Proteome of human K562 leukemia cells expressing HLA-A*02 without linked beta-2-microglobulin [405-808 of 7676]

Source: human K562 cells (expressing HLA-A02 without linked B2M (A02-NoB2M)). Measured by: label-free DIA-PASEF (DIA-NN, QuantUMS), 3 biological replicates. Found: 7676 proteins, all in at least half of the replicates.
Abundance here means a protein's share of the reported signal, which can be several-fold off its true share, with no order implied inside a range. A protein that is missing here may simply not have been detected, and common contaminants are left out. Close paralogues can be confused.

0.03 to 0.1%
ABCE1 – ATP-binding cassette sub-family E member 1
ABCF1 – ATP-binding cassette sub-family F member 1
ACADM – Medium-chain specific acyl-CoA dehydrogenase, mitochondrial
ACAT1 – Acetyl-CoA acetyltransferase, mitochondrial
ACLY – ATP-citrate synthase
ACO2 – Aconitate hydratase, mitochondrial
ACP1 – Low molecular weight phosphotyrosine protein phosphatase
ACSM3 – Acyl-coenzyme A synthetase ACSM3, mitochondrial
ACYP1 – Acylphosphatase-1
ADH5 – Alcohol dehydrogenase class-3
AHSA1 – Activator of 90 kDa heat shock protein ATPase homolog 1
AIFM1 – Apoptosis-inducing factor 1, mitochondrial
AIMP2 – Aminoacyl tRNA synthase complex-interacting multifunctional protein 2
AKR1A1 – Aldo-keto reductase family 1 member A1
ALYREF – THO complex subunit 4
ANP32E – Acidic leucine-rich nuclear phosphoprotein 32 family member E
ANXA5 – Annexin A5
ANXA6 – Annexin A6
AP2A1 – AP-2 complex subunit alpha-1
ARF4 – ADP-ribosylation factor 4
ARL8B – ADP-ribosylation factor-like protein 8B
ARPC3 – Actin-related protein 2/3 complex subunit 3
ATP5F1C – ATP synthase F(1) complex subunit gamma, mitochondrial
ATP5MG – ATP synthase F(0) complex subunit g, mitochondrial
ATP5PB – ATP synthase peripheral stalk subunit b, mitochondrial
ATP5PO – ATP synthase peripheral stalk subunit OSCP, mitochondrial
BANF1 – Barrier-to-autointegration factor
BSG – Basigin
BTF3 – Transcription factor BTF3
BUD31 – Protein BUD31 homolog
CAB39 – Calcium-binding protein 39
CACYBP – Calcyclin-binding protein
CALU – Calumenin
CAND1 – Cullin-associated NEDD8-dissociated protein 1
CAPZA2 – F-actin-capping protein subunit alpha-2
CBX3 – Chromobox protein homolog 3
CDC37 – Hsp90 co-chaperone Cdc37
CDC42 – Cell division control protein 42 homolog
CDK1 – Cyclin-dependent kinase 1
CKAP5 – Cytoskeleton-associated protein 5
CLASP1 – CLIP-associating protein 1
CLNS1A – Methylosome subunit pICln
CMBL – Carboxymethylenebutenolidase homolog
COPS4 – COP9 signalosome complex subunit 4
CORO1B – Coronin-1B
CORO1C – Coronin-1C
COX4I1 – Cytochrome c oxidase subunit 4 isoform 1, mitochondrial
CPSF7 – Cleavage and polyadenylation specificity factor subunit 7
CROCC – Rootletin
CSNK2A2 – Casein kinase II subunit alpha'
CSTB – Cystatin-B
CYCS – Cytochrome c
DARS1 – Aspartate--tRNA ligase, cytoplasmic
DDX17 – Probable ATP-dependent RNA helicase DDX17
DDX18 – ATP-dependent RNA helicase DDX18
DDX3X – ATP-dependent RNA helicase DDX3X
DDX6 – Probable ATP-dependent RNA helicase DDX6
DECR1 – 2,4-dienoyl-CoA reductase [(3E)-enoyl-CoA-producing], mitochondrial
DKC1 – H/ACA ribonucleoprotein complex subunit DKC1
DLAT – Dihydrolipoyllysine-residue acetyltransferase component of pyruvate dehydrogenase complex, mitochondrial
DRG1 – Developmentally-regulated GTP-binding protein 1
ECI1 – Enoyl-CoA delta isomerase 1, mitochondrial
EFTUD2 – 116 kDa U5 small nuclear ribonucleoprotein component
EIF2S2 – Eukaryotic translation initiation factor 2 subunit 2
EIF2S3 – Eukaryotic translation initiation factor 2 subunit 3
EIF3B – Eukaryotic translation initiation factor 3 subunit B
EIF3F – Eukaryotic translation initiation factor 3 subunit F
EIF3G – Eukaryotic translation initiation factor 3 subunit G
EIF3J – Eukaryotic translation initiation factor 3 subunit J
EIF3M – Eukaryotic translation initiation factor 3 subunit M
EIF4A3 – Eukaryotic initiation factor 4A-III
EIF4B – Eukaryotic translation initiation factor 4B
EIF4E – Eukaryotic translation initiation factor 4E
EIF5 – Eukaryotic translation initiation factor 5
EIF6 – Eukaryotic translation initiation factor 6
ELAVL1 – ELAV-like protein 1
ELOC – Elongin-C
EPB41 – Protein 4.1
EPRS1 – Bifunctional glutamate/proline--tRNA ligase
ERH – Enhancer of rudimentary homolog
ESD – S-formylglutathione hydrolase
ETF1 – Eukaryotic peptide chain release factor subunit 1
ETFB – Electron transfer flavoprotein subunit beta
EZR – Ezrin
FAH – Fumarylacetoacetase
FARSA – Phenylalanine--tRNA ligase alpha subunit
FARSB – Phenylalanine--tRNA ligase beta subunit
FBL – rRNA 2'-O-methyltransferase fibrillarin
FDPS – Farnesyl pyrophosphate synthase
FEN1 – Flap endonuclease 1
FKBP4 – Peptidyl-prolyl cis-trans isomerase FKBP4
FUBP1 – Far upstream element-binding protein 1
G3BP1 – Ras GTPase-activating protein-binding protein 1
GANAB – Neutral alpha-glucosidase AB
GAR1 – H/ACA ribonucleoprotein complex subunit 1
GFPT1 – Glutamine--fructose-6-phosphate aminotransferase [isomerizing] 1
GLRX3 – Glutaredoxin-3
GMPS – GMP synthase [glutamine-hydrolyzing]
GNB4 – Guanine nucleotide-binding protein subunit beta-4
GOT1 – Aspartate aminotransferase, cytoplasmic
GRPEL1 – GrpE protein homolog 1, mitochondrial
GSTK1 – Glutathione S-transferase kappa 1
GTSF1 – Gametocyte-specific factor 1
HADH – Hydroxyacyl-coenzyme A dehydrogenase, mitochondrial
HAT1 – Histone acetyltransferase type B catalytic subunit
HDAC1 – Histone deacetylase 1
HDGF – Hepatoma-derived growth factor
HNRNPA0 – Heterogeneous nuclear ribonucleoprotein A0
HNRNPUL2 – Heterogeneous nuclear ribonucleoprotein U-like protein 2
HP1BP3 – Heterochromatin protein 1-binding protein 3
HPRT1 – Hypoxanthine-guanine phosphoribosyltransferase
HSD17B10 – 3-hydroxyacyl-CoA dehydrogenase type-2
HSPA4L – Heat shock 70 kDa protein 4L
HSPH1 – Heat shock protein 105 kDa
IARS1 – Isoleucine--tRNA ligase, cytoplasmic
IDH1 – Isocitrate dehydrogenase [NADP] cytoplasmic
IDH2 – Isocitrate dehydrogenase [NADP], mitochondrial
ILF3 – Interleukin enhancer-binding factor 3
IMMT – MICOS complex subunit MIC60
IMPDH2 – Inosine-5'-monophosphate dehydrogenase 2
IPO7 – Importin-7
KARS1 – Lysine--tRNA ligase
KPNA2 – Importin subunit alpha-1
LAP3 – Cytosol aminopeptidase
LARS1 – Leucine--tRNA ligase, cytoplasmic
LBR – Delta(14)-sterol reductase LBR
LMAN1 – Protein ERGIC-53
LSM2 – U6 snRNA-associated Sm-like protein LSm2
LSM8 – U6 snRNA-associated Sm-like protein LSm8
LYAR – Cell growth-regulating nucleolar protein
LYPLA1 – Acyl-protein thioesterase 1
MACROH2A1 – Core histone macro-H2A.1
MAGEB2 – Melanoma-associated antigen B2
MAPK1 – Mitogen-activated protein kinase 1
MAPRE1 – Microtubule-associated protein RP/EB family member 1
MATR3 – Matrin-3
MCM2 – DNA replication licensing factor MCM2
MCM4 – DNA replication licensing factor MCM4
MCM6 – DNA replication licensing factor MCM6
MGST2 – Microsomal glutathione S-transferase 2
MGST3 – Glutathione S-transferase 3, mitochondrial
MTA2 – Metastasis-associated protein MTA2
MTHFD1 – C-1-tetrahydrofolate synthase, cytoplasmic
MYBBP1A – Myb-binding protein 1A
MYH9 – Myosin-9
MYL4 – Myosin light chain 4
MYL6B – Myosin light chain 6B
NAA50 – N-alpha-acetyltransferase 50
NOLC1 – Nucleolar and coiled-body phosphoprotein 1
NOP56 – Nucleolar protein 56
NPEPPS – Puromycin-sensitive aminopeptidase
NTMT1 – N-terminal Xaa-Pro-Lys N-methyltransferase 1
NUDT5 – ADP-sugar pyrophosphatase
NUP93 – Nuclear pore complex protein Nup93
OSTC – Oligosaccharyltransferase complex subunit OSTC
OXSR1 – Serine/threonine-protein kinase OSR1
PAFAH1B3 – Platelet-activating factor acetylhydrolase IB subunit alpha1
PDAP1 – 28 kDa heat- and acid-stable phosphoprotein
PDCD6 – Programmed cell death protein 6
PDCD6IP – Programmed cell death 6-interacting protein
PDHX – Pyruvate dehydrogenase protein X component, mitochondrial
PGLS – 6-phosphogluconolactonase
PHKA2 – Phosphorylase b kinase regulatory subunit alpha, liver isoform
PPIF – Peptidyl-prolyl cis-trans isomerase F, mitochondrial
PPIH – Peptidyl-prolyl cis-trans isomerase H
PPIL1 – Peptidyl-prolyl cis-trans isomerase-like 1
PPM1G – Protein phosphatase 1G
PPP1CA – Serine/threonine-protein phosphatase PP1-alpha catalytic subunit
PRKCSH – Glucosidase 2 subunit beta
PRMT5 – Protein arginine N-methyltransferase 5
PRPF19 – Pre-mRNA-processing factor 19
PSIP1 – PC4 and SFRS1-interacting protein
PSMA3 – Proteasome subunit alpha type-3
PSMA6 – Proteasome subunit alpha type-6
PSMB1 – Proteasome subunit beta type-1
PSMB4 – Proteasome subunit beta type-4
PSMB5 – Proteasome subunit beta type-5
PSMB6 – Proteasome subunit beta type-6
PSMC1 – 26S proteasome regulatory subunit 4
PSMC2 – 26S proteasome regulatory subunit 7
PSMC3 – 26S proteasome regulatory subunit 6A
PSMC5 – 26S proteasome regulatory subunit 8
PSMC6 – 26S proteasome regulatory subunit 10B
PSMD11 – 26S proteasome non-ATPase regulatory subunit 11
PSMD12 – 26S proteasome non-ATPase regulatory subunit 12
PSMD13 – 26S proteasome non-ATPase regulatory subunit 13
PSMD2 – 26S proteasome non-ATPase regulatory subunit 2
PSMD3 – 26S proteasome non-ATPase regulatory subunit 3
PSMD5 – 26S proteasome non-ATPase regulatory subunit 5
PSMD6 – 26S proteasome non-ATPase regulatory subunit 6
PSME1 – Proteasome activator complex subunit 1
PTMS – Parathymosin
PUF60 – Poly(U)-binding-splicing factor PUF60
PYCR1 – Pyrroline-5-carboxylate reductase 1, mitochondrial
RAB11B – Ras-related protein Rab-11B
RAB1B – Ras-related protein Rab-1B
RAB5C – Ras-related protein Rab-5C
RAB7A – Ras-related protein Rab-7a
RAD23B – UV excision repair protein RAD23 homolog B
RALY – RNA-binding protein Raly
RAP1A – Ras-related protein Rap-1A
RARS1 – Arginine--tRNA ligase, cytoplasmic
RBBP4 – Histone-binding protein RBBP4
RBM14 – RNA-binding protein 14
RBM39 – RNA-binding protein 39
RCC1 – Regulator of chromosome condensation
RCC2 – Protein RCC2
RHOA – Transforming protein RhoA
RHOG – Rho-related GTP-binding protein RhoG
RNH1 – Ribonuclease inhibitor
RPL34 – Large ribosomal subunit protein eL34
RPL9 – Large ribosomal subunit protein uL6
RPN2 – Dolichyl-diphosphooligosaccharide--protein glycosyltransferase subunit 2
RPRD1B – Regulation of nuclear pre-mRNA domain-containing protein 1B
RPS15 – Small ribosomal subunit protein uS19
RSL1D1 – Ribosomal L1 domain-containing protein 1
RTN3 – Reticulon-3
RUVBL2 – RuvB-like 2
SAR1A – Small COPII coat GTPase SAR1A
SDHB – Succinate dehydrogenase [ubiquinone] iron-sulfur subunit, mitochondrial
SEC11A – Signal peptidase complex catalytic subunit SEC11A
SEC24C – Protein transport protein Sec24C
SERPINB1 – Leukocyte elastase inhibitor
SF1 – Splicing factor 1
SF3B1 – Splicing factor 3B subunit 1
SF3B2 – Splicing factor 3B subunit 2
SF3B3 – Splicing factor 3B subunit 3
SFXN1 – Sideroflexin-1
SKP1 – S-phase kinase-associated protein 1
SLC25A5 – ADP/ATP translocase 2
SLC3A2 – Amino acid transporter heavy chain SLC3A2
SNAP29 – Synaptosomal-associated protein 29
SNRPA1 – U2 small nuclear ribonucleoprotein A'
SNRPC – U1 small nuclear ribonucleoprotein C
SNRPD1 – Small nuclear ribonucleoprotein Sm D1
SNU13 – NHP2-like protein 1
SOD1 – Superoxide dismutase [Cu-Zn]
SP100 – Nuclear autoantigen Sp-100
SRP9 – Signal recognition particle 9 kDa protein
SRSF2 – Serine/arginine-rich splicing factor 2
SRSF5 – Serine/arginine-rich splicing factor 5
SRSF9 – Serine/arginine-rich splicing factor 9
SSR1 – Translocon-associated protein subunit alpha
STRBP – Spermatid perinuclear RNA-binding protein
SURF4 – Surfeit locus protein 4
TARDBP – TAR DNA-binding protein 43
TFRC – Transferrin receptor protein 1
TIMM44 – Mitochondrial import inner membrane translocase subunit TIM44
TLN1 – Talin-1
TMED9 – Transmembrane emp24 domain-containing protein 9
TMPO – Lamina-associated polypeptide 2, isoform alpha
TNPO1 – Transportin-1
TOP2A – DNA topoisomerase 2-alpha
TOX4 – TOX high mobility group box family member 4
TPM4 – Tropomyosin alpha-4 chain
TPT1 – Translationally-controlled tumor protein
TTC4 – Tetratricopeptide repeat protein 4
TTLL12 – Tubulin--tyrosine ligase-like protein 12
TUBB2A – Tubulin beta-2A chain
TXNDC12 – Thioredoxin domain-containing protein 12
TXNDC5 – Thioredoxin domain-containing protein 5
U2AF1 – Splicing factor U2AF 35 kDa subunit
UAP1 – UDP-N-acetylhexosamine pyrophosphorylase
UBAC1 – Ubiquitin-associated domain-containing protein 1
UBE2I – SUMO-conjugating enzyme UBC9
UBE2K – Ubiquitin-conjugating enzyme E2 K
UBE2V1 – Ubiquitin-conjugating enzyme E2 variant 1
UFM1 – Ubiquitin-fold modifier 1
UQCRC2 – Cytochrome b-c1 complex subunit 2, mitochondrial
USP14 – Ubiquitin carboxyl-terminal hydrolase 14
VARS1 – Valine--tRNA ligase
VAT1 – Synaptic vesicle membrane protein VAT-1 homolog
VDAC3 – Non-selective voltage-gated ion channel VDAC3
VPS35 – Vacuolar protein sorting-associated protein 35
WDR1 – WD repeat-containing protein 1
WDR44 – WD repeat-containing protein 44
XPO1 – Exportin-1
XPO5 – Exportin-5
ZYX – Zyxin

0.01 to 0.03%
ABCF2 – ATP-binding cassette sub-family F member 2
ACAT2 – Acetyl-CoA acetyltransferase, cytosolic
ACTR3 – Actin-related protein 3
AGK – Acylglycerol kinase, mitochondrial
AKR7A2 – Aflatoxin B1 aldehyde reductase member 2
ALDH16A1 – Aldehyde dehydrogenase family 16 member A1
ANXA7 – Annexin A7
API5 – Apoptosis inhibitor 5
ARMC1 – Armadillo repeat-containing protein 1
ARPC4 – Actin-related protein 2/3 complex subunit 4
ATAD3B – ATPase family AAA domain-containing protein 3B
ATP1B3 – Sodium/potassium-transporting ATPase subunit beta-3
ATP2A2 – Sarcoplasmic/endoplasmic reticulum calcium ATPase 2
ATP5MK – ATP synthase F(0) complex subunit k, mitochondrial
ATP6V1A – V-type proton ATPase catalytic subunit A
BCAP31 – B-cell receptor-associated protein 31
BLMH – Bleomycin hydrolase
BRIX1 – Ribosome biogenesis protein BRX1 homolog
CALB1 – Calbindin
CAPRIN1 – Caprin-1
CAT – Catalase
CBS – Cystathionine beta-synthase
CCAR2 – Cell cycle and apoptosis regulator protein 2
CD2AP – CD2-associated protein
CHCHD3 – MICOS complex subunit MIC19
CHTOP – Chromatin target of PRMT1 protein
CISD2 – CDGSH iron-sulfur domain-containing protein 2
CNDP2 – Cytosolic non-specific dipeptidase
COPB2 – Coatomer subunit beta'
COX17 – Cytochrome c oxidase copper chaperone
COX7A2 – Cytochrome c oxidase subunit 7A2, mitochondrial
CPNE3 – Copine-3
CTSD – Cathepsin D
DBI – Acyl-CoA-binding protein
DEK – Protein DEK
DHX15 – ATP-dependent RNA helicase DHX15
DIAPH1 – Protein diaphanous homolog 1
DNAJB11 – DnaJ homolog subfamily B member 11
DNM2 – Dynamin-2
DYNC1H1 – Cytoplasmic dynein 1 heavy chain 1
EDF1 – Endothelial differentiation-related factor 1
EEF1E1 – Eukaryotic translation elongation factor 1 epsilon-1
EIF1AX – Eukaryotic translation initiation factor 1A, X-chromosomal
EIF3L – Eukaryotic translation initiation factor 3 subunit L
EIF4G1 – Eukaryotic translation initiation factor 4 gamma 1
EIF5B – Eukaryotic translation initiation factor 5B
EMD – Emerin
ENO3 – Beta-enolase
ENSA – Alpha-endosulfine
EP400 – E1A-binding protein p400
ESYT1 – Extended synaptotagmin-1
FKBP5 – Peptidyl-prolyl cis-trans isomerase FKBP5
FLOT2 – Flotillin-2
GCN1 – Stalled ribosome sensor GCN1
GNAI2 – Guanine nucleotide-binding protein G(i) subunit alpha-2
GSPT1 – Eukaryotic peptide chain release factor GTP-binding subunit ERF3A
H3C1/H3C15/H3-4 – Histone H3.1
HADHB – Trifunctional enzyme subunit beta, mitochondrial
HMGN1 – Non-histone chromosomal protein HMG-14
IFITM3 – Interferon-induced transmembrane protein 3
IPO5 – Importin-5
IQGAP1 – Ras GTPase-activating-like protein IQGAP1
KIF2C – Kinesin-like protein KIF2C
KLHL22 – Kelch-like protein 22
LDAH – Lipid droplet-associated hydrolase
LMNB2 – Lamin-B2
LRRC47 – Leucine-rich repeat-containing protein 47
LSM4 – U6 snRNA-associated Sm-like protein LSm4
LYN – Tyrosine-protein kinase Lyn
MAP4 – Microtubule-associated protein 4
MOB1B/MOB1A – MOB kinase activator 1B
MPP1 – 55 kDa erythrocyte membrane protein
MRPS23 – Small ribosomal subunit protein mS23
MYL9 – Myosin regulatory light polypeptide 9
NAMPT – Nicotinamide phosphoribosyltransferase
NAPA – Alpha-soluble NSF attachment protein
NDUFS3 – NADH dehydrogenase [ubiquinone] iron-sulfur protein 3, mitochondrial
NDUFV2 – NADH dehydrogenase [ubiquinone] flavoprotein 2, mitochondrial
NOP58 – Nucleolar protein 58
NQO1 – NAD(P)H dehydrogenase [quinone] 1
NSUN2 – RNA cytosine C(5)-methyltransferase NSUN2
NUP210 – Nuclear pore membrane glycoprotein 210
PBK – Lymphokine-activated killer T-cell-originated protein kinase
PCNP – PEST proteolytic signal-containing nuclear protein
PDCD5 – Programmed cell death protein 5
PLEC – Plectin
PLIN3 – Perilipin-3
PPP2CA – Serine/threonine-protein phosphatase 2A catalytic subunit alpha isoform
PRPF8 – Pre-mRNA-processing-splicing factor 8
PSMD4 – 26S proteasome non-ATPase regulatory subunit 4
PSMD7 – 26S proteasome non-ATPase regulatory subunit 7
PSME3 – Proteasome activator complex subunit 3
RBM8A – RNA-binding protein 8A
RHAG – Ammonium transporter Rh type A
RNPEP – Aminopeptidase B
RPA2 – Replication protein A 32 kDa subunit
RPF2 – Ribosome production factor 2 homolog
RPL35A – Large ribosomal subunit protein eL33
RTCB – RNA-splicing ligase RtcB homolog
SAE1 – SUMO-activating enzyme subunit 1
SCAF8 – SR-related and CTD-associated factor 8
SDF2L1 – Stromal cell-derived factor 2-like protein 1
SEC22B – Vesicle-trafficking protein SEC22b
SEC61B – Protein transport protein Sec61 subunit beta
SEPTIN11 – Septin-11
SF3A3 – Splicing factor 3A subunit 3
SLC25A13 – Electrogenic aspartate/glutamate antiporter SLC25A13, mitochondrial
SLK – STE20-like serine/threonine-protein kinase
SNRNP70 – U1 small nuclear ribonucleoprotein 70 kDa
SPCS2 – Signal peptidase complex subunit 2
SRP68 – Signal recognition particle subunit SRP68
SRRT – Serrate RNA effector molecule homolog
STIM1 – Stromal interaction molecule 1
STRAP – Serine-threonine kinase receptor-associated protein
TFAM – Transcription factor A, mitochondrial
TGM2 – Protein-glutamine gamma-glutamyltransferase 2
THOC3 – THO complex subunit 3
TOMM40 – Mitochondrial import receptor subunit TOM40 homolog
TOP1 – DNA topoisomerase 1
TOP2B – DNA topoisomerase 2-beta
TPD52L2 – Tumor protein D54
TSN – Translin
TYMS – Thymidylate synthase
VAMP8 – Vesicle-associated membrane protein 8
VASP – Vasodilator-stimulated phosphoprotein